**Bphl, Serine hydrolase BPHL, Mus musculus [Q8R164] (entries 1 to 213 of 426)**

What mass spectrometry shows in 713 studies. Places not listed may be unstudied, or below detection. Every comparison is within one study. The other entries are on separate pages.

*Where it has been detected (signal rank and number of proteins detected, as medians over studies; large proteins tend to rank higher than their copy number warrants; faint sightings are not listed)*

  kidney; no. 190 of 4600 (29 studies, middle half 130 to 220)
  kidney tubules; no. 280 of 6100 (2 studies, 260 to 300)
  hepatocytes; no. 240 of 3900 (5 studies, 99 to 1000)
  liver; no. 290 of 4400 (98 studies, middle half 230 to 360)
  kidney (Mus musculus with Mouse kidney parvovirus); no. 230 of 2100 (1 study)
  kidney cortex; no. 220 of 1700 (2 studies, 120 to 320)
  adipose tissue; no. 440 of 6500 (1 study)
  primary hepatocytes; no. 400 of 4900 (2 studies, 200 to 590)
  type II pneumocytes; no. 230 of 1600 (1 study)
  astrocytes; no. 520 of 6800 (2 studies, 480 to 560)
  gonadal adipose tissue; no. 510 of 6400 (1 study)
  brain endothelial cells; no. 440 of 4300 (5 studies, 270 to 2000)
  large intestine; no. 570 of 7300 (1 study)
  hematopoietic progenitor cells; no. 610 of 6600 (1 study)
  left ventricle; no. 580 of 4700 (6 studies, 410 to 810)
  Purkinje cells; no. 430 of 2600 (1 study)
  brown adipose tissue; no. 530 of 3800 (12 studies, middle half 490 to 620)
  right ventricle; no. 620 of 4800 (4 studies, 410 to 970)
  epididymal white adipose tissue; no. 640 of 4800 (5 studies, 440 to 1000)
  cultured hippocampal neurons; no. 610 of 4400 (1 study)
  heart; no. 570 of 3500 (34 studies, middle half 490 to 730)
  alveolar type 2 cells; no. 580 of 3700 (1 study)
  cardiomyocytes; no. 410 of 1800 (3 studies, 310 to 490)
  pancreatic islets; no. 750 of 5700 (6 studies, 610 to 1000)
  reprogrammed hepatocytes; no. 620 of 3800 (1 study)
  trachea; no. 360 of 1300 (1 study)
  orthotopic ovarian tumor; no. 320 of 930 (1 study)
  kidney glomerulus; no. 970 of 8800 (1 study)
  Y1 cells; no. 600 of 3400 (1 study)
  bone marrow; no. 840 of 6200 (3 studies, 770 to 1400)
  tibialis anterior muscle; no. 490 of 2000 (3 studies, 490 to 990)
  glomeruli; no. 1100 of 9700 (1 study)
  heart left ventricle; no. 570 of 2500 (8 studies, middle half 490 to 800)
  skeletal muscle fibers; no. 500 of 1800 (1 study)
  heart infarct border zone; no. 630 of 2900 (1 study)
  stomach; no. 1100 of 7700 (3 studies, 700 to 1800)
  Hoxb8-derived macrophages; no. 880 of 5100 (2 studies, 680 to 1100)
  corpus callosum; no. 880 of 5100 (2 studies, 810 to 960)
  gonadal white adipocytes; no. 1100 of 7600 (1 study)
  subcutaneous white adipose tissue; no. 980 of 6100 (3 studies, 480 to 1100)
  intestinal epithelial cells; no. 1100 of 7300 (1 study)
  prefrontal cortex; no. 960 of 5600 (4 studies, 620 to 2200)
  urine; no. 580 of 2000 (1 study)
  pancreas; no. 1100 of 7000 (3 studies)
  soleus muscle; no. 770 of 3500 (8 studies, middle half 670 to 860)
  bone marrow inflammatory monocytes; no. 1100 of 6700 (1 study)
  submandibular gland; no. 820 of 3900 (1 study)
  diaphragm; no. 1000 of 6100 (1 study)
  sperm; no. 860 of 4200 (3 studies, 730 to 1100)
  suprachiasmatic nucleus; no. 520 of 1500 (1 study)
  cortical cultures (Mus musculus with Human alphaherpesvirus 1); no. 860 of 4100 (1 study)
  hepatoma cells; no. 1300 of 8600 (1 study)
  medial prefrontal cortex; no. 660 of 2400 (1 study)
  olfactory bulb; no. 820 of 3600 (3 studies, 520 to 1100)
  rectus femoris muscle; no. 700 of 2700 (1 study)
  colon epithelial cells; no. 1000 of 5800 (4 studies, 600 to 1300)
  cortical cultures; no. 890 of 4200 (1 study)
  sublingual gland; no. 870 of 3900 (1 study)
  left atrium; no. 1000 of 5300 (2 studies, 830 to 1200)
  gastrocnemius muscle; no. 780 of 3100 (6 studies, 540 to 920)
  Hoxb8-FL cells; no. 720 of 2600 (1 study)
  ventral tegmental area; no. 810 of 3200 (1 study)
  striatum; no. 1000 of 4900 (10 studies, middle half 800 to 1200)
  hippocampal neurons; no. 1300 of 7300 (2 studies, 850 to 1700)
  brain; no. 1000 of 5000 (42 studies, middle half 800 to 1400)
  lung; no. 1100 of 5400 (20 studies, middle half 780 to 1400)
  microglia; no. 1100 of 6000 (9 studies, middle half 890 to 1300)
  hippocampus; no. 970 of 4200 (45 studies, middle half 720 to 1100)
  spinal cord; no. 850 of 3300 (6 studies, 410 to 2100)
  right atrium; no. 1100 of 5500 (2 studies, 970 to 1300)
  cortex; no. 990 of 4200 (3 studies, 450 to 1100)
  visceral adipose tissue; no. 1200 of 6300 (2 studies, 1200 to 1300)
  cerebellum; no. 910 of 3500 (12 studies, middle half 720 to 1100)
  hypothalamus; no. 980 of 3900 (9 studies, middle half 850 to 1300)
  cortico-hippocampal neurons; no. 970 of 3800 (1 study)
  extensor digitorum longus muscle; no. 920 of 3400 (2 studies, 800 to 1000)
  small intestine epithelium; no. 1000 of 4200 (2 studies, 840 to 1300)
  thoracic aorta; no. 1400 of 7900 (1 study)
  aortic root; no. 800 of 2400 (1 study)
  small intestine; no. 1300 of 6000 (2 studies, 1100 to 1400)
  circle of Willis; no. 1000 of 4000 (1 study)
  dentate gyrus; no. 1000 of 3800 (2 studies, 450 to 1600)
  abscess interface (Mus musculus with Staphylococcus aureus); no. 790 of 2200 (1 study)
  EpH4 cells; no. 720 of 1800 (1 study)
  thalamus; no. 1200 of 5200 (2 studies, 870 to 1600)
  colon epithelium (Mus musculus with Citrobacter rodentium); no. 1400 of 6300 (1 study)
  glomerulus; no. 1100 of 4200 (5 studies, 510 to 1500)
  forebrain; no. 1200 of 4700 (2 studies, 1000 to 1300)
  midbrain; no. 1200 of 5100 (1 study)
  cecum; no. 1100 of 4200 (1 study)
  subcutaneous adipose tissue; no. 1400 of 6200 (2 studies, 1100 to 1700)
  gastric epithelial cells; no. 1200 of 4400 (1 study)
  frontal cortex; no. 1300 of 5400 (2 studies, 860 to 1800)
  jejunum; no. 1300 of 5400 (3 studies, 1100 to 3200)
  quadriceps muscle; no. 1000 of 3100 (3 studies, 870 to 1700)
  thymus; no. 1600 of 7800 (3 studies, 1000 to 1800)
  skeletal muscle; no. 1000 of 3200 (14 studies, middle half 780 to 1300)
  naive CD4+ T cells; no. 1100 of 3800 (3 studies, 710 to 1400)
  B16-F10 cells; no. 1600 of 7400 (1 study)
  prostate; no. 1000 of 3100 (2 studies, 900 to 1200)
  ovary; no. 1600 of 6900 (2 studies, 1400 to 1800)
  AML cells; no. 1400 of 5600 (1 study)
  C2C12 myotubes; no. 1400 of 5300 (2 studies, 980 to 1800)
  aorta; no. 1300 of 4400 (3 studies, 340 to 1600)
  colon (Mus musculus with Citrobacter rodentium); no. 1300 of 4700 (1 study)
  spinal cord macrophages; no. 1800 of 8400 (1 study)
  calvarial osteoblasts; no. 1400 of 4800 (1 study)
  dentate gyrus granule cell layer; no. 1200 of 3700 (1 study)
  cerebral cortex; no. 1300 of 4500 (15 studies, middle half 910 to 1500)
  podocytes; no. 1500 of 5500 (2 studies, 1300 to 1700)
  mixed forebrain culture; no. 1200 of 3300 (1 study)
  hippocampal CA pyramidal cell layer; no. 1200 of 3800 (1 study)
  pancreatic epithelial cells; no. 1500 of 5400 (1 study)
  renal proximal tubule cells; no. 920 of 2000 (1 study)
  brainstem; no. 1400 of 5000 (2 studies, 1100 to 1800)
  spinal cord stem cell cultures; no. 1400 of 4900 (1 study)
  neural stem cells; no. 1300 of 4000 (3 studies, 640 to 2900)
  cortical thymic epithelial cells; no. 1100 of 2900 (1 study)
  macrophages; no. 1500 of 5500 (2 studies, 1100 to 1900)
  caudate putamen; no. 800 of 1500 (1 study)
  gonadal white adipose tissue; no. 680 of 1000 (1 study)
  muscle; no. 1200 of 3500 (2 studies, 610 to 1900)
  lacrimal gland; no. 810 of 1500 (1 study)
  kidney abscess (Mus musculus with Staphylococcus aureus); no. 1000 of 2100 (1 study)
  KP-1 cells; no. 1300 of 3600 (1 study)
  lung fibroblasts; no. 1800 of 7100 (1 study)
  blood progenitor cells; no. 2000 of 8300 (1 study)
  cortical astrocytes; no. 1800 of 6500 (1 study)
  cultured microglia; no. 1900 of 7000 (1 study)
  motor cortex; no. 1000 of 2100 (1 study)
  medial forebrain bundle; no. 860 of 1500 (1 study)
  cerebral microvessels; no. 1100 of 2300 (1 study)
  peritoneal macrophages; no. 1900 of 6800 (1 study)
  ventral mesencephalon; no. 870 of 1500 (1 study)
  mIMCD-3 cells; no. 1600 of 5100 (2 studies)
  spleen; no. 2000 of 7500 (9 studies, middle half 1400 to 2400)
  mesangial cells; no. 1400 of 3500 (1 study)
  marginal zone B cells; no. 1600 of 4900 (1 study)
  splenic marginal zone B cells; no. 1600 of 4900 (1 study)
  neural retina; no. 1800 of 6200 (2 studies, 1600 to 2100)
  nucleus accumbens; no. 970 of 1700 (4 studies, 930 to 1200)
  forebrain excitatory neurons; no. 1600 of 4700 (1 study)
  bone marrow-derived macrophages; no. 1900 of 6100 (9 studies, middle half 1300 to 2400)
  embryo head; no. 2000 of 7400 (1 study)
  preosteoclasts; no. 1800 of 5600 (1 study)
  colon; no. 1600 of 4400 (8 studies, middle half 1500 to 1900)
  splenic red pulp macrophages; no. 1900 of 6400 (1 study)
  retina; no. 1600 of 4500 (10 studies, middle half 1400 to 2100)
  fetal liver HSPCs; no. 1500 of 3800 (1 study)
  skin; no. 1800 of 5400 (2 studies, 1400 to 2300)
  sciatic nerve; no. 2000 of 6700 (4 studies, 1500 to 2800)
  kidney medullary cells; no. 1600 of 4200 (1 study)
  pulmonary artery smooth muscle cells; no. 1200 of 2200 (1 study)
  triceps brachii muscle; no. 1100 of 2000 (1 study)
  dorsal root ganglion macrophages; no. 1100 of 1900 (1 study)
  liver-recruited macrophages; no. 1800 of 4600 (1 study)
  intestine; no. 2300 of 7600 (3 studies, 1800 to 2800)
  colon enterocytes; no. 1000 of 1500 (1 study)
  pelvis; no. 2000 of 6100 (1 study)
  BV-2 cells; no. 2300 of 8100 (1 study)
  colon absorptive progenitor cells; no. 1100 of 1600 (1 study)
  intestinal organoids; no. 1800 of 4600 (3 studies, 1400 to 2200)
  lung neutrophils; no. 1600 of 3800 (1 study)
  LSK hematopoietic stem and progenitor cells; no. 1000 of 1500 (1 study)
  bEnd.3 cells; no. 1900 of 5300 (2 studies, 1400 to 2400)
  fibroblasts; no. 2400 of 7900 (1 study)
  proximal colon; no. 2100 of 5900 (1 study)
  embryonic cerebral cortex; no. 2100 of 6200 (2 studies, 1900 to 2300)
  distal colon; no. 2100 of 6000 (1 study)
  B cells; no. 2200 of 6800 (2 studies, 1800 to 2700)
  T cells; no. 2100 of 6100 (3 studies, 1500 to 4900)
  spleen B cells; no. 2100 of 5900 (2 studies, 2000 to 2200)
  IMG microglial cells; no. 2400 of 7700 (2 studies)
  back skin; no. 1700 of 3600 (1 study)
  calvaria; no. 1900 of 4600 (1 study)
  dorsal root ganglion; no. 2500 of 7900 (3 studies, 1100 to 3100)
  Paneth cells (Mus musculus with Salmonella enterica); no. 1900 of 4600 (1 study)
  RAW264.7 cells; no. 2000 of 5100 (4 studies, 1000 to 2400)
  full-grown oocytes; no. 1900 of 4200 (1 study)
  forearm bone; no. 2300 of 6400 (1 study)
  Paneth cells; no. 1900 of 4600 (1 study)
  C2C12 cells; no. 2300 of 6100 (2 studies, 1700 to 2800)
  Th17 cells; no. 2300 of 6000 (1 study)
  testis; no. 2200 of 5500 (8 studies, middle half 1900 to 2800)
  paw skin; no. 2400 of 6900 (2 studies, 2100 to 2800)
  AML12 cells; no. 1900 of 4100 (3 studies, 990 to 2500)
  inhibitory forebrain neurons; no. 1800 of 3800 (1 study)
  immortalized bone marrow-derived macrophages; no. 2000 of 4300 (4 studies, 1600 to 2200)
  peritoneal mast cells; no. 2000 of 4700 (1 study)
  small cell lung cancer cells; no. 2300 of 5700 (1 study)
  forepaw; no. 1800 of 3500 (1 study)
  glomerular endothelial cells; no. 1900 of 4000 (1 study)
  immortalized macrophages; no. 1800 of 3400 (2 studies, 1300 to 2300)
  primary neurons; no. 3000 of 9200 (1 study)
  neuroblastoma tumor; no. 2800 of 8200 (2 studies, 1400 to 4200)
  cardiac outflow tract; no. 2400 of 6200 (1 study)
  lineage-negative bone marrow cells; no. 2000 of 4000 (1 study)
  lymph node fibroblastic reticular cells; no. 1600 of 2800 (1 study)
  superior mesenteric artery; no. 1500 of 2400 (1 study)
  spinal cord neural stem cells; no. 2300 of 5400 (1 study)
  3T3-L1 adipocytes; no. 1700 of 3000 (1 study)
  femur; no. 2500 of 6200 (1 study)
  bone marrow monocytes; no. 2000 of 4100 (1 study)
  pancreatic cancer organoids; no. 2300 of 5100 (1 study)
  preMegE bone marrow progenitors; no. 2100 of 4200 (1 study)
  cortical GFP-negative cells; no. 2000 of 3900 (2 studies)
  lung tumor; no. 2300 of 5000 (2 studies, 2200 to 2400)
  liver sinusoidal endothelial cells; no. 2600 of 6500 (1 study)
  KPK cells; no. 2000 of 3700 (1 study)
  mini-oocytes; no. 2500 of 6000 (1 study)
  lens; no. 1800 of 3100 (2 studies, 1600 to 2000)
  CD4+ T cells; no. 2800 of 7100 (7 studies, 930 to 3200)
  LM3 cells; no. 2500 of 5800 (1 study)